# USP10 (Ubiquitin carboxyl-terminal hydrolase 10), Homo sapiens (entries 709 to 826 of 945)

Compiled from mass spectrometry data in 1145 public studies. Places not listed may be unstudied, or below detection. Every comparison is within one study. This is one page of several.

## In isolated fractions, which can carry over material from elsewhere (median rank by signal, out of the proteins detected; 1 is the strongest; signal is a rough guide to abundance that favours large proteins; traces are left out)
angular gyrus, sarkosyl-insoluble fraction [rank 2100 of 7500 (1 study)]
engineered vascular tissue, soluble extract [rank 2200 of 8100 (1 study)]

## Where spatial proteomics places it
nucleus [U2OS cells, NCI-H1568 cells, NCI-H1975 cells, THP-1 cells]

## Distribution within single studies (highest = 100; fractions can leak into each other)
HCC1954 cells 100, MCF7 cells 88, LCC2 cells 81, HCC1937 cells 80, down to SK-BR-3 cells 55
BT-20 cells 100, MCF7 cells 80, HCC38 cells 75, T47D cells 73, down to MDA-MB-157 cells 42
PL-21 cells 100, SET-2 cells 92, SKM-1 cells 91, KG-1a cells 90, down to ME-1 cells 31
SK-MEL-1 cells 100, A375 cells 99, SH-4 cells 93, G-361 cells 79, down to SK-MEL-3 cells 48
SU.86.86 cells 100, KYSE-270 cells 44, TT cells 43, COR-L24 cells 17
embryonic stem cells 100, 2102Ep cells 58
fractions of trophectoderm stem cells: nanovesicles 100, whole 95, extracellular vesicles 47
CAL-33 cells 100, HEK293T cells 86, Jurkat cells 59, SK-N-AS cells 42
Huh7 cells 100, PH5CH hepatocytes 99, HuH-1 cells 95, HepG2 cells 91, down to SNU-387 cells 37
SW1990 cells 100, Panc 10.05 cells 50, MIA PaCa-2 cells 43, AsPC-1 cells 33, down to PANC-1 cells 26
PH5CH-LTm cells 100, PH5CM-LTb1 cells 98, Huh7 cells 90, PH5CH cells 89, down to SNU-387 cells 33
PANC-1 and stellate cell co-culture 100, PANC-1 cells 89
JHOC-5 cells 100, ES-2 cells 95, SK-OV-3 cells 82, IGROV1 cells 78, down to OVSAHO cells 34
K562 cells 100, NOMO-1 cells 72, MOLM-16 cells 50
fractions of HEK293T cells: whole 100, microsomes 60, REEP5-positive ER membrane vesicles 35
fractions of HEK293T cells: whole 100, microsomes 70, SEC61b-positive ER membrane vesicles 36
fractions of MDA-MB-231 cells: small extracellular vesicles 100, blebbisomes 58, motile vesicles 50, large extracellular vesicles 47

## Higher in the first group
adrenal gland tissue from children; adrenocortical tumour vs normal adrenal tissue: 1.5x (n=32)
primary B cells isolated from human peripheral blood and cultured; EBV infection (2 days) vs uninfected: 1.5x (n=3)
primary B cells isolated from human peripheral blood and cultured; EBV infection (4 days) vs uninfected: 1.6x (n=3)
primary B cells isolated from human peripheral blood and cultured; EBV infection (7 days) vs uninfected: 1.5x (n=3)
primary B cells isolated from human peripheral blood and cultured; EBV infection (14 days) vs uninfected: 1.5x (n=3)
primary B cells isolated from human peripheral blood and cultured; EBV infection (28 days) vs uninfected: 1.4x (n=3)
surgically resected breast tissue from patients with triple-negative breast cancer; triple-negative breast tumor vs matched adjacent non-tumor tissue: 1.5x (n=9)
primary chronic lymphocytic leukemia B cells from peripheral blood of patients, cultured ex vivo; 48 h after BCR stimulation vs before stimulation: 1.6x (n=6)
extracellular vesicles isolated from the interstitium of human colon tissue; colon tumour vs non-tumour mucosa: 2.3x (n=10)
immortalized human gingival keratinocyte HGEK-16 cells; HK83 Δtle5 Δglh vs wild-type HK83, both with A. actinomycetemcomitans JP2: 1.8x (n=6)
human induced pluripotent stem cells 201B7 vs human dermal fibroblasts HDF1388 in culture; iPSC 201B7 vs parental dermal fibroblasts: 3.6x (n=3)
small extracellular vesicles from the supernatant of human iPSC-derived astrocytes; JC polyomavirus infection (day 14) vs mock infection: 1.9x (n=4)
small extracellular vesicles from the supernatant of human iPSC-derived astrocytes; JC polyomavirus infection (day 21) vs mock infection: 2.5x (n=4)
small extracellular vesicles from the supernatant of human iPSC-derived astrocytes; JC polyomavirus infection (day 28) vs mock infection: 2.5x (n=4)
human K029A melanoma cells; chronic BRAF-inhibitor resistant vs parental, both DMSO-treated: 1.7x (n=3)
soluble nuclear fraction of human MB135 myoblasts with inducible PABPN1 Ala16; doxycycline-induced expanded PABPN1 (Ala16) vs vehicle: 1.5x (n=3)
human induced pluripotent stem cell-derived retinal pigment epithelium monolayers; 48 h after enzymatic dissociation vs undissociated monolayer: 1.5x (n=3)

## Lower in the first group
human ASC/TERT1 adipose-derived mesenchymal stem cells carrying an empty vector; osteogenic induction for 14 days vs growth medium (day 0), mock control cells: 2x (n=3)
human ASC/TERT1 adipose-derived mesenchymal stem cells carrying a control shRNA vector; osteogenic induction for 14 days vs growth medium (day 0), control shRNA cells: 2.1x (n=3)
chronically stimulated human primary CD8+ T cells expanded in culture; TWS119 (7 µmol/L) vs DMSO: 1.8x (n=3)
human cerebral organoids derived from stem cells; day 25 vs day 0 of differentiation: 1.4x (n=4)
human cerebral organoids derived from stem cells; day 70 vs day 0 of differentiation: 1.4x (n=4)
human cerebral organoids derived from stem cells; day 120 vs day 0 of differentiation: 1.5x (n=4)
primary human coronary artery endothelial cells cultured for 7 days; 1% O2 vs 20% O2 for 7 days: 1.7x (n=5)
10-week cortical organoids differentiated from human induced pluripotent stem cells vs human induced pluripotent stem cells (UCLiOO017-A-1 line); cortical organoids (IDMA medium) vs undifferentiated iPSCs: 1.8x (n=3)
10-week cortical organoids differentiated from human induced pluripotent stem cells vs human induced pluripotent stem cells (UCLiOO017-A-1 line); cortical organoids (BrainPhys medium) vs undifferentiated iPSCs: 3.2x (n=3)
human neocortex-derived neuroepithelial stem cell cultures; 120 days of differentiation vs undifferentiated stem cells: 1.7x (n=2)
embryoid bodies differentiated from human HS980 embryonic stem cells vs human HS980 embryonic stem cells; embryoid body differentiation vs undifferentiated stem cells: 1.3x (n=3)
microdissected parenchymal regions of pancreas from pancreatic ductal adenocarcinoma patients; neoplastic parenchyma vs histologically healthy acinar parenchyma: 2.2x (n=9)
human GSC456 glioblastoma stem cells; YRDC knockdown vs control knockdown, both in high threonine medium: 1.3x (n=4)
human HCT116 colorectal cancer cells; CSC-enriched spheroids in serum-free 3D culture vs adherent parental cells in serum-containing medium: 1.7x (n=3)
human HEK293 cells; COX6B1 knockout vs wild type: 1.5x (n=3)
human HEK293T cells; cysteine-free medium vs complete medium (24 h): 1.5x (n=4)
human HEK293T cells; MG132 vs DMSO in cysteine-free medium: 1.6x (n=4)
human HEK293T cells; MLN4924 vs DMSO in cysteine-free medium: 1.6x (n=4)
human induced pluripotent stem cells undergoing hepatogenic differentiation; day 12 of hepatogenic differentiation vs day 0 undifferentiated: 3.2x (n=4)
human induced pluripotent stem cells undergoing hepatogenic differentiation; day 12 of HC3X differentiation vs day 0 undifferentiated: 3.9x (n=4)
human induced pluripotent stem cells undergoing hepatogenic differentiation; day 20 of HC3X differentiation vs day 0 undifferentiated: 4.9x (n=4)
human hTERT RPE-1 retinal pigment epithelial cells; ionizing radiation-induced senescence vs proliferating cells: 1.6x (n=4)
polysomes isolated from human Huh7 cells; poliovirus (3 h) vs mock: 6.7x (n=3)
polysomes isolated from human Huh7 cells; poliovirus (4 h) vs mock: 23x (n=3)
human Huh7.5 hepatoma cells transduced with lentivirus; dengue virus 2 infection vs mock, in empty-vector control cells: 1.7x (n=5)
human imBMEP-A immortalized bone marrow erythroid progenitor cells; day 7 vs day 0 of differentiation: 7.6x (n=8)
human hiPSC-derived Ngn2-induced neurons vs human hiPSCs; Ngn2-induced neurons (18 days) vs hiPSCs: 4.1x (n=2)
H9 human embryonic stem cells differentiating into induced neurons by NGN2 induction; day 4 vs day 0 of neuronal differentiation: 1.4x (n=2)
H9 human embryonic stem cells differentiating into induced neurons by NGN2 induction; day 6 vs day 0 of neuronal differentiation: 1.6x (n=2)
H9 human embryonic stem cells differentiating into induced neurons by NGN2 induction; day 8 vs day 0 of neuronal differentiation: 1.6x (n=2)
H9 human embryonic stem cells differentiating into induced neurons by NGN2 induction; day 10 vs day 0 of neuronal differentiation: 1.8x (n=2)
H9 human embryonic stem cells differentiating into induced neurons by NGN2 induction; day 12 vs day 0 of neuronal differentiation: 1.7x (n=2)
human iPSC-derived NGN2-induced glial-free excitatory neurons (igNeurons) differentiated from iPSCs; 9 days of differentiation vs undifferentiated iPSCs: 2.6x (n=3)
human iPSC-derived NGN2-induced glial-free excitatory neurons (igNeurons) differentiated from iPSCs; day 40 neurons vs undifferentiated iPSCs: 3.7x (n=3)
human iPSC-derived cells carrying doxycycline-inducible NGN2, cultured feeder-free; day 7 of neuronal induction vs undifferentiated iPSCs: 2.4x (n=3)
human iPSC-derived cells carrying doxycycline-inducible NGN2, cultured feeder-free; day 14 of neuronal induction vs undifferentiated iPSCs: 2.7x (n=3)
decellularized extracellular matrix deposited by iPSC-derived cardiac fibroblasts; pro-fibrotic conditions (no bFGF, higher seeding density) vs control (bFGF): 1.8x (n=3)
human iPSC-derived cardiomyocytes; day 60 vs day 5 of maturation, wild type: 4.4x (n=3)
human iPSC-derived cardiomyocytes; day 60 vs day 5 of maturation, cTnC D65A mutant: 8.2x (n=3)
human induced pluripotent stem cells differentiated into keratinocytes in culture; day 17 of differentiation vs day 0: 1.9x (n=5)
human KOLF2.1J iPSCs differentiated into neurons in culture; day 7 of neuronal differentiation vs undifferentiated iPSCs: 2x (n=5)
human KOLF2.1J iPSCs differentiated into neurons in culture; day 10 of neuronal differentiation vs undifferentiated iPSCs: 2.1x (n=5)
human KOLF2.1J iPSCs differentiated into neurons in culture; day 14 of neuronal differentiation vs undifferentiated iPSCs: 2.7x (n=5)
human KOLF2.1J iPSCs differentiated into neurons in culture; day 21 of neuronal differentiation vs undifferentiated iPSCs: 3x (n=5)
human KOLF2.1J iPSCs differentiated into neurons in culture; day 28 of neuronal differentiation vs undifferentiated iPSCs: 3.3x (n=5)
human NGN3-inducible iPSC-derived neurons (NGN3m line) differentiated in culture; day 5 vs day 0 of doxycycline-induced NGN3 differentiation: 2.2x (n=3)
human NGN3-inducible iPSC-derived neurons (NGN3m line) differentiated in culture; day 5 vs day 3 of doxycycline-induced NGN3 differentiation: 1.5x (n=3)
human Ff-I01 iPSCs differentiated into hepatocyte-like cells in 2D culture; day 4 of differentiation vs day 0 iPSCs: 1.3x (n=2)
human Ff-I01 iPSCs differentiated into hepatocyte-like cells in 2D culture; day 7 of differentiation vs day 0 iPSCs: 2x (n=3)
human Ff-I01 iPSCs differentiated into hepatocyte-like cells in 2D culture; day 9 of differentiation vs day 0 iPSCs: 1.6x (n=3)
human Ff-I01 iPSCs differentiated into hepatocyte-like cells in 2D culture; day 11 of differentiation vs day 0 iPSCs: 1.5x (n=3); this study has 3 more such comparisons
human K562 cells with SNORD127 gene inactivated; PMA vs untreated, in SNORD127-inactivated cells: 1.8x (n=3)
human K562 cells with SNORD98 gene inactivated; PMA vs untreated, in SNORD98-inactivated cells: 1.6x (n=4)
human K562 cells with SNORD91A gene inactivated; PMA vs untreated, in SNORD91A-inactivated cells: 1.8x (n=4)
immortalized human KM155C25 skeletal muscle satellite cells; differentiation day 1 (24 h) vs proliferating myoblasts (day -1): 1.4x (n=3)
immortalized human KM155C25 skeletal muscle satellite cells; differentiation day 2 (48 h) vs proliferating myoblasts (day -1): 1.4x (n=3)
immortalized human KM155C25 skeletal muscle satellite cells; differentiation day 3 (72 h) vs proliferating myoblasts (day -1): 1.4x (n=3)
immortalized human KM155C25 skeletal muscle satellite cells; differentiation day 4 (96 h) vs proliferating myoblasts (day -1): 1.4x (n=3)
human MCF7 breast cancer cells; STARD7 shRNA knockdown vs control shRNA: 1.5x (n=3)
human MDA-MB-231 breast cancer cells; palbociclib (7 days) vs DMSO, in serum-containing medium: 1.7x (n=2)
human MDA-MB-231 breast cancer cells; palbociclib (7 days) vs DMSO, serum-free medium for the last 24 h: 1.5x (n=3)
serum-free culture medium of human MDA-MB-231 breast cancer cells; palbociclib (7 days) vs DMSO: 1.5x (n=3)
human MHH-ES-1 Ewing sarcoma cells with doxycycline-inducible EWSR1-FLI1 shRNA; doxycycline-induced EWSR1-FLI1 knockdown vs untreated: 1.8x (n=3)
human MOLM-14 acute myeloid leukemia cells; 100 nM crenolanib vs DMSO control: 1.4x (n=3)
human OMM2.5 uveal melanoma cells expressing Cas9 with a doxycycline-inducible CDS2 sgRNA; doxycycline-induced CDS2 knockout vs DMSO vehicle: 1.5x (n=3)
human PANC-1 pancreatic cancer cells; RMC-7977 (168 h) vs DMSO: 1.7x (n=3)
pancreatic cells differentiated in vitro from human embryonic stem cell line HUES8; day 59 duct-like organoids vs day 13 pancreatic progenitors: 1.5x (n=3)
human PaTu-8988T pancreatic cancer cells; 5 uM brequinar (24 h) vs DMSO: 1.3x (n=3)
human RD-ES Ewing sarcoma cells with doxycycline-inducible EWSR1-FLI1 shRNA; doxycycline-induced EWSR1-FLI1 knockdown vs untreated: 2.2x (n=3)
human ReNcell neural stem cells differentiated into neurons; day 3 vs day 0 of neuronal induction, 2D culture: 1.6x (n=2)
human ReNcell neural stem cells differentiated into neurons; day 8 vs day 0 of neuronal induction, 2D culture: 1.6x (n=2)
human ReNcell neural stem cells differentiated into neurons; day 18 vs day 0 of neuronal induction, 2D culture: 1.6x (n=2)
human ReNcell neural stem cells differentiated into neurons; day 3 vs day 0 of neuronal induction, 3D culture: 1.4x (n=2); this study has 2 more such comparisons
in vitro differentiated human SGBS adipocytes; 10 µM TBBPA vs DMSO (8 days): 1.6x (n=4)
human SH-SY5Y neuroblastoma cells; retinoic acid in 10% FBS for 6 days vs undifferentiated: 1.6x (n=3)
human SH-SY5Y neuroblastoma cells; retinoic acid then retinoic acid plus TPA in 10% FBS for 6 days vs undifferentiated: 1.5x (n=3)
human THP-1 cells; Semliki Forest virus infection vs mock: 1.6x (n=4)
PMA-differentiated human THP-1 macrophages vs human THP-1 cells; PMA-differentiated M0 macrophages vs undifferentiated THP-1 monocytes: 2.4x (n=3)
chromatin fraction of human U2OS cells; H2O2 (60 min) vs untreated: 1.6x (n=4)
tissue-engineered human veins; reconditioning with whole blood vs decellularized: 1.4x (n=15)
human WI-38 fibroblast cells; aging vs control: 1.6x